# TG 16:0_18:1_25:0

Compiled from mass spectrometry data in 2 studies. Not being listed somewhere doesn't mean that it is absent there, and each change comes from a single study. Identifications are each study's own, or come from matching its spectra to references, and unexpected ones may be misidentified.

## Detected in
blood plasma (Mus musculus): 1 study
liver (Mus musculus): 1 study
liver tumor (Mus musculus): 1 study